## Small ribosomal subunit protein eS30z/eS30y/eS30x (RPS30A) in Arabidopsis thaliana [P49689]

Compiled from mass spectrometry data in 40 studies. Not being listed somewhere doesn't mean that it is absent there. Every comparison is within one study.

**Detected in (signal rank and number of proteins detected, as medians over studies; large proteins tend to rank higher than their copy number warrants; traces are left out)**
mature pollen; #87 of 3700 (1 study)
rosette; #240 of 3800 (3 studies, 180 to 310)
embryo; #190 of 1900 (1 study)
seed; #430 of 7800 (1 study)
root; #520 of 6600 (5 studies, 340 to 3500)
shoot; #430 of 4400 (3 studies, 270 to 660)
whole plant; #590 of 4900 (3 studies, 380 to 1100)
seedling; #980 of 4200 (12 studies, middle half 670 to 1200)
seedling (Arabidopsis thaliana with Actinacidiphila bryophytorum); #870 of 2400 (1 study)
leaf; #1000 of 3100 (5 studies, 390 to 1600)
seedling (Arabidopsis thaliana with Actinacidiphila cocklensis); #990 of 2400 (1 study)
cell suspension culture; #1800 of 4800 (1 study)

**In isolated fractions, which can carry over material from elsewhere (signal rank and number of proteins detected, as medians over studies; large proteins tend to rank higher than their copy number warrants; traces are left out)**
seed, monosomes; #120 of 6300 (1 study)
seedling, heat-stable proteome; #88 of 650 (1 study)
leaf, endogenous peptides; #55 of 210 (1 study)
germinating seed, heat-stable proteome; #89 of 490 (1 study)
seed, polysomes; #330 of 5300 (1 study)
leaf, thylakoid membranes; #290 of 2000 (1 study)
root, plasma membrane; #510 of 4800 (1 study)
leaf, membranes; #690 of 2600 (1 study)

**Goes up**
cold (5 °C, 7 days) at low light vs 20 °C at standard light, both with dexamethasone, in leaves of hydroponically grown Arabidopsis thaliana plants carrying dexamethasone-inducible HvCKX2 (DEX:CKX): 2.7x

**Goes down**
90 min twilight vs 0 min twilight in wild type, in rosettes of Arabidopsis thaliana Col-0 plants grown in 12 h light/12 h dark: 2.2x (n=4)
Cvi-0 vs Col-0, imbibed seeds, monosomal fraction, in seeds of Arabidopsis thaliana accession Cvi-0 vs seeds of Arabidopsis thaliana accession Col-0: 14x (n=3)
Cvi-0 vs Col-0, imbibed seeds, polysomal fraction, in seeds of Arabidopsis thaliana accession Cvi-0 vs seeds of Arabidopsis thaliana accession Col-0: 2.8x (n=3)
nitrogen starvation vs control with nitrogen, in atg8 nine-gene mutant, in Arabidopsis thaliana plants: 1.5x (n=4)

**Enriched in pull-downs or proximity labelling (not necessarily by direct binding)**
SPL-GFP anti-GFP pull-down vs input, in anti-GFP pull-downs from nuclear extracts of induced inflorescences of Arabidopsis thaliana pSPL:SPL-GFP pAP1:AP1-GR ap1 cal plants at 9 days after induction vs nuclear extracts of induced inflorescences of Arabidopsis thaliana pSPL:SPL-GFP pAP1:AP1-GR ap1 cal plants at 9 days after induction: 4x (n=4)
UV crosslinked vs non-crosslinked oligo(dT) capture, in oligo(dT) RNA interactome capture pull-downs from leaves of mature Arabidopsis thaliana Col-0 plants: 2.1x (n=4)
TurboID-ROP6 pull-down vs TurboID-YFP alone, both mock-treated, in streptavidin pull-downs from 7-day-old Arabidopsis thaliana seedlings expressing TurboID-Venus-ROP6 vs streptavidin pull-downs from 7-day-old Arabidopsis thaliana seedlings expressing TurboID-YFP: quantified only in ROP6 mock (n=3)
TurboID-ROP6 pull-down vs TurboID-YFP alone, both IAA-treated, in streptavidin pull-downs from 7-day-old Arabidopsis thaliana seedlings expressing TurboID-Venus-ROP6 vs streptavidin pull-downs from 7-day-old Arabidopsis thaliana seedlings expressing TurboID-YFP: 5.4x (n=3)